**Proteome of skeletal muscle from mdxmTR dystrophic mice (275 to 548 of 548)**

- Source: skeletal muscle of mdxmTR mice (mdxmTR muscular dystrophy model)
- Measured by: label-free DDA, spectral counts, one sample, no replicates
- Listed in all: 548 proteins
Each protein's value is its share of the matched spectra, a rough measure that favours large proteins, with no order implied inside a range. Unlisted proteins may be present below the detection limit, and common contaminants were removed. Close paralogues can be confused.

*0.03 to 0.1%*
- Aars1
- Acad8
- Aco1
- Acot9
- Actr1b
- Adh1
- Adh5
- Adk
- Afm
- Aimp1
- Akr1a1
- Ankrd2
- Anxa3
- Anxa7
- Apeh
- Apip
- Apoa4
- Apoh
- Arf1
- Arl6ip5
- Arpc4
- Atox1
- Atp1b1
- Atp5f1c
- Atp5f1d
- Atp5me
- Atp5mg
- Atp5pb
- Atp5pf
- Atp5po
- Bag3
- Bcat2
- Blmh
- Blvrb
- Bpgm
- Bphl
- Bsg
- C1qbp
- Cacna1s
- Camk2a
- Capn2
- Capns1
- Carnmt1
- Casq2
- Cat
- Cav1
- Cav3
- Cct2
- Cct3
- Cct5
- Cct8
- Cdc42
- Cisd1
- Ckb
- Clybl
- Cmbl
- Cmya5
- Cnbp
- Cndp2
- Coq8a
- Cox5b
- Cox6b1
- Cox6c
- Cox7a1
- Cpt2
- Csrp3
- Dbi
- Dctn2
- Ddb1
- Ddx39a
- Dnpep
- Dstn
- Dusp3
- Echs1
- Eef1a1
- Eef1d
- Eef1g
- Ehd2
- Eif2s1
- Eif4a1
- Fabp5
- Fis1
- Fkbp1a
- Fkbp3
- Gars1
- Gart
- Gbe1
- Gdi1
- Glo1
- Glod4
- Glrx3
- Glul
- Gm27029
- Gpt
- Gpx1
- Gpx3
- Grhpr
- Hagh
- Hars1
- Hdhd2
- Hhatl
- Hibadh
- Hibch
- Hint1
- Hmgb1
- Hmgcl
- Hnrnpa1
- Hnrnpd
- Hnrnpf
- Hnrnpu
- Hrc
- Hrg
- Hsp90aa1
- Hspe1
- Iars2
- Ighg1
- Immt
- Jph1
- Jph2
- Lap3
- Lcp1
- Lonp1
- Lypla1
- Macrod1
- Map4
- Mapk14
- Me1
- Me3
- Mif
- Mpc2
- Mpi
- Mpst
- Mpz
- Mtch2
- Mtco1
- Mtco2
- Mtnd4
- Mup11
- Mustn1
- Mybph
- Myl3
- Myl6
- Myoc
- Nap1l4
- Nars1
- Naxe
- Ncl
- Ndufa12
- Ndufa13
- Ndufa4
- Ndufa5
- Ndufa7
- Ndufa8
- Ndufb10
- Ndufb11
- Ndufb6
- Ndufb7
- Ndufb9
- Ndufc2
- Ndufs5
- Ndufs6
- Ndufs7
- Ndufv2
- Nit2
- Nol3
- Npepl1
- Nqo2
- Nsfl1c
- Nt5c3a
- Nutf2
- Oat
- Ola1
- Orm1
- Pacsin3
- Pafah1b1
- Pbxip1
- Pc
- Pccb
- Pdia6
- Pdlim3
- Pdp1
- Pgam1
- Pgd
- Pgls
- Pgp
- Phb1
- Phb2
- Phkg1
- Phpt1
- Ppp3ca
- Prelp
- Prkaca
- Prkar1a
- Prkar2a
- Psma3
- Psma4
- Psma5
- Psma6
- Psma7
- Psmb1
- Psmb2
- Psmb3
- Psmb4
- Psmb5
- Psmc1
- Psmc2
- Psmc3
- Psmc4
- Psmc5
- Psmc6
- Psmd1
- Psmd11
- Psmd2
- Psmd3
- Ptges3
- Ptma
- Rab10
- Rab2a
- Rack1
- Ran
- Rhoa
- Rpl6
- Rpl7
- Rplp2
- Rps12
- Rps18
- Rps4x
- Rps5
- Rps8
- Rpsa
- Rtn2
- Rtn4
- S100a1
- S100a4
- Sar1b
- Sars1
- Sdhc
- Selenbp2
- Serpinc1
- Slc25a5
- Sms
- Smtnl2
- Spr
- St13
- Stip1
- Strap
- Syncrip
- Synm
- Sypl2
- Tagln2
- Taldo1
- Tcp1
- Tmem38a
- Tppp3
- Tpt1
- Tuba1b
- Tubb5
- Txn
- Txnl1
- Txnrd1
- Ube2l3
- Ube2n
- Uchl3
- Uqcrh
- Uqcrq
- Vbp1
- Vdac3
- Vps35
- Xpnpep1
- Yars1
- Ybx3
- Ywhab
- Ywhah
- Ywhaq